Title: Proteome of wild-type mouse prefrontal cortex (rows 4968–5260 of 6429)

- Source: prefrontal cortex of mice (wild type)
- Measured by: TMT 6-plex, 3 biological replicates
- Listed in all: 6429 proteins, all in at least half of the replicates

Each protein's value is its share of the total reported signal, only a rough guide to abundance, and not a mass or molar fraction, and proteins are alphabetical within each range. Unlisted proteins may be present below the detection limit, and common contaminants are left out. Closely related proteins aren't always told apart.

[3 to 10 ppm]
- 2410002F23Rik
- Aars2
- Aasdhppt
- Abca1
- Abhd3
- Abi3
- Abl1
- Abracl
- Acap3
- Ace
- Agap1
- Aldh1l2
- Aldh3b1/Aldh3b3
- Ankrd40
- Ankrd44
- Ankrd63
- Anxa4
- Arhgap27
- Arhgef6
- Armh3
- Arrb2
- Arxes2/Arxes1
- Atxn3
- Aven
- Bad
- Bcl11a
- Bcl2l2
- Bloc1s1
- Bod1
- Bola1
- Ca14
- Ca5b
- Cab39l
- Camkmt
- Capg
- Castor2
- Ccdc186
- Ccdc28a
- Ccnyl1
- Cd151
- Cdc73
- Cdh7
- Cdk9
- Cep41
- Cers4
- Cfb
- Chat
- Chchd7
- Chd5
- Chrna4
- Cmc2
- Cmc4
- Cnnm4
- Cnot4
- Cnst
- Commd10
- Commd4
- Cox14
- Cox4i2
- Cox7a2l
- Cpq
- Cpsf3
- Crnkl1
- Ctbp2
- Ctc1
- Ctcf
- Ctdp1
- Cul9
- Custos
- Dab1
- Dapk1
- Dcun1d2
- Dennd4a
- Dennd4c
- Dennd5a
- Derl1
- Dgat1
- Dhcr24
- Dnajc27
- Dohh
- Dpcd
- Dpf2
- Dph1
- Dpp7
- Drap1
- Dtx1/Dtx4
- Dync2i2
- Eid2
- Elac1
- Elac2
- Eml6
- Entpd6
- Epha5
- Eps8l2
- Ercc4
- Fam110b
- Far1
- Fbxl15
- Fchsd2
- Fermt3
- Fgf13
- Flrt1
- Foxk1
- Foxk2
- Frzb
- Galns
- Galt
- Gca
- Gfm2
- Ggact
- Glrx2
- Gprasp2
- Gprc5b
- Grk5
- Grm4
- Guf1
- Hmbs
- Hmg20a
- Hrh1
- Ikbkb
- Impdh1
- Irf2bp1
- Irf2bp2
- Isg15
- Itih4
- Jagn1
- Kbtbd2
- Kctd10
- Kctd3
- Khdrbs2
- Kifc2
- Kndc1
- Krit1
- Limk1
- Lmo4
- Lpcat2
- Lrfn2
- Lyplal1
- Maco1
- Map4k5
- Mapkapk2
- Mef2c
- Mettl13
- Mical1
- Miga1
- Minpp1
- Mkln1
- Mllt11
- Mme
- Mpped2
- Mrpl18
- Mrpl49
- Mrps12
- Mrps2
- Msh2
- Mta3
- Mul1
- N4bp1
- Naa11
- Nars2
- Ncor2
- Ndufaf8
- Necab3
- Neurl4
- Nipa1
- Nipal3
- Nosip
- Nphp1
- Nsg2
- Nt5c3b
- Nudt12
- Nup35
- Otud7b
- Oxa1l
- Paf1
- Palm3
- Parg
- Parn
- Pdcl
- Pde10a
- Pdlim4
- Pds5a
- Pdyn
- Phlda3
- Pih1d1
- Pla2g6
- Plekha2
- Plxdc2
- Pnck
- Pofut1
- Poglut3
- Polr2h
- Pomgnt2
- Ppox
- Ppp1r11
- Ppp4c
- Praf2
- Prmt7
- Prpf38b
- Prpf40b
- Psmg1
- Ptgs1
- Ptpn12
- Ptprc
- Ptpre
- Q32M26 Uncharacterized protein C11orf87 homolog
- Rab37
- Raf1
- Rapgefl1
- Rbfox1
- Rc3h2
- Rcc1
- Ric8b
- Rims4
- Riox1
- Rmnd5a
- Rnf114
- Rps6ka1
- Rps6ka4
- Rtn4ip1
- Rtn4rl1
- Scrn2
- Sdc2
- Sdf2
- Sdf2l1
- Sec61a1
- Serpina3n
- Sesn1
- Sh3bp5l
- Shf
- Sike1
- Slc25a15
- Slc4a1ap
- Slc4a2
- Slc6a2
- Slc6a8
- Slc7a4
- Slc9a9
- Slco1c1
- Slitrk3
- Smad3
- Smpd2
- Sntb2
- Snupn
- Snx9
- Spin1
- Sppl2b
- Sqor
- Srgap1
- Ss18l1
- Stom
- Swi5
- Szrd1
- Tfip11
- Tha1
- Thoc7
- Tle3
- Tle5
- Tlnrd1
- Tma7
- Tmem205
- Tmem245
- Tmem63c
- Tmem9
- Tmf1
- Tmod3
- Tnip1
- Tor1a
- Tox4
- Tp53bp2
- Tpgs1
- Trafd1
- Trim33
- Trmt1
- Trpm2
- Ttc39b
- Ttc4
- Ubac1
- Unk
- Usp25
- Vamp4
- Vezt
- Vwa1
- Wtap
- Wwc2
- Wwp1
- Wwp2
- Xkr7
- Yod1
- Zc3h11a
- Zdhhc2
- Zdhhc8
- Zmym3